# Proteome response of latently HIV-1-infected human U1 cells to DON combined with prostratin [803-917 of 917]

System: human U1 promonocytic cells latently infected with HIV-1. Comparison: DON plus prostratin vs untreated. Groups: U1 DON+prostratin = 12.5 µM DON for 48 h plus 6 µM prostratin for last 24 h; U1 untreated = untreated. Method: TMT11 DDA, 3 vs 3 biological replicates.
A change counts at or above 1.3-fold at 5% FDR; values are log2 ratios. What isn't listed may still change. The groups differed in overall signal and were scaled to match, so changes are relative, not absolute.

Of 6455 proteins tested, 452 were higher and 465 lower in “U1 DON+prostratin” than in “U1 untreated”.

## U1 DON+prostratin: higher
CASP4	+0.4, 3/3 agree
DNMT3A	+0.4, 3/3 agree
TRIM59	+0.4, 3/3 agree
RENBP	+0.4, 3/3 agree
GOLPH3L	+0.4, 3/3 agree
DHRS7	+0.4, 3/3 agree
BCL11A	+0.4, 3/3 agree
APOBEC3B	+0.4, 3/3 agree
SERPINB8	+0.4, 3/3 agree
TRPM7	+0.4, 3/3 agree
KIF13B	+0.4, 3/3 agree
RNF113A	+0.4, 3/3 agree
UBE2C	+0.4, 3/3 agree
PLGRKT	+0.4, 3/3 agree
CLSPN	+0.4, 3/3 agree
RAB14	+0.4, 3/3 agree
NMNAT1	+0.4, 3/3 agree
RGL2	+0.4, 2/2 agree
TRAF3IP3	+0.4, 3/3 agree
ATP2A2	+0.4, 3/3 agree
GOLGA5	+0.4, 3/3 agree
PTPN1	+0.4, 3/3 agree
RTCA	+0.4, 3/3 agree
TBXAS1	+0.4, 3/3 agree
NSD3	+0.4, 3/3 agree
ETFB	+0.4, 3/3 agree
BSDC1	+0.4, 3/3 agree
SLC2A3	+0.4, 3/3 agree
CDYL2	+0.4, 3/3 agree
STK10	+0.4, 3/3 agree
CEBPB	+0.4, 3/3 agree
CMTR1	+0.4, 3/3 agree
ELMOD2	+0.4, 3/3 agree
ZMPSTE24	+0.4, 3/3 agree
EMC3	+0.4, 3/3 agree
MOB3A	+0.4, 3/3 agree
PEF1	+0.4, 3/3 agree
GPAA1	+0.4, 3/3 agree
LRRC8C	+0.4, 3/3 agree
THEM4	+0.4, 3/3 agree
DNAH9	+0.4, 3/3 agree
ARL6IP5	+0.4, 3/3 agree
VAV1	+0.4, 3/3 agree
BNIP1	+0.4, 3/3 agree
TACC1	+0.4, 3/3 agree
PRUNE1	+0.4, 3/3 agree
APOOL	+0.4, 3/3 agree
CARHSP1	+0.4, 3/3 agree
TMED1	+0.4, 3/3 agree
SACM1L	+0.4, 3/3 agree
PGPEP1	+0.4, 3/3 agree

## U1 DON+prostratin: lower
SCARB1	-0.4, 3/3 agree
MRPL1	-0.4, 3/3 agree
TYMP	-0.4, 3/3 agree
RSRC1	-0.4, 3/3 agree
CFAP298	-0.4, 3/3 agree
SPN	-0.4, 3/3 agree
CDK5RAP1	-0.4, 3/3 agree
RMI2	-0.4, 3/3 agree
RPS4X	-0.4, 3/3 agree
RPL35	-0.4, 3/3 agree
MRPL38	-0.4, 3/3 agree
NDUFV1	-0.4, 3/3 agree
MRPL54	-0.4, 3/3 agree
AFDN	-0.4, 3/3 agree
MRPS15	-0.4, 3/3 agree
CTU2	-0.4, 3/3 agree
ARFGAP2	-0.4, 3/3 agree
PNO1	-0.4, 3/3 agree
TRERF1	-0.4, 3/3 agree
NUDT15	-0.4, 3/3 agree
ALDH1B1	-0.4, 3/3 agree
TATDN2	-0.4, 3/3 agree
STEEP1	-0.4, 3/3 agree
TIMM23	-0.4, 3/3 agree
LRRFIP1	-0.4, 3/3 agree
FLCN	-0.4, 3/3 agree
COX5A	-0.4, 3/3 agree
NUDCD3	-0.4, 3/3 agree
AHSA1	-0.4, 3/3 agree
GUSB	-0.4, 3/3 agree
DNAAF5	-0.4, 3/3 agree
MRPL45	-0.4, 3/3 agree
MRPS9	-0.4, 3/3 agree
NOL11	-0.4, 3/3 agree
FTSJ3	-0.4, 3/3 agree
MRPL23	-0.4, 3/3 agree
CDKN2AIPNL	-0.4, 3/3 agree
LCP2	-0.4, 3/3 agree
F11R	-0.4, 3/3 agree
RPL23	-0.4, 3/3 agree
PLK1	-0.4, 3/3 agree
SORL1	-0.4, 3/3 agree
TXNDC5	-0.4, 3/3 agree
NCAPH	-0.4, 3/3 agree
SNW1	-0.4, 3/3 agree
TTC19	-0.4, 3/3 agree
NCSTN	-0.4, 3/3 agree
DNAJB6	-0.4, 3/3 agree
PES1	-0.4, 3/3 agree
RBM17	-0.4, 3/3 agree
UBE2G1	-0.4, 3/3 agree
PPIA	-0.4, 3/3 agree
MRPL37	-0.4, 3/3 agree
PSAT1	-0.4, 3/3 agree
FASN	-0.4, 3/3 agree
EIF4G1	-0.4, 3/3 agree
XRCC5	-0.4, 3/3 agree
WDR12	-0.4, 3/3 agree
E2F4	-0.4, 3/3 agree
SCAF8	-0.4, 3/3 agree
RPS15	-0.4, 3/3 agree
NEPRO	-0.4, 3/3 agree
ELOB	-0.4, 3/3 agree
CHTOP	-0.4, 3/3 agree